PRPF40A Pre-mRNA processing factor 40 homolog A, Chlorocebus sabaeus

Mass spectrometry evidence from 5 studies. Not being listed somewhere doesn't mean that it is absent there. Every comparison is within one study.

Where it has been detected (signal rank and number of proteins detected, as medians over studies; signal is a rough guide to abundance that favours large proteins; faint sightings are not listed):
Vero E6 cells (Chlorocebus sabaeus with Severe acute respiratory syndrome coronavirus 2) [#840 of 4300 (4 studies, 680 to 1200)]
COS-7 cells [#1200 of 7900 (1 study)]
Vero E6 cells [#1200 of 5100 (2 studies, 1100 to 1200)]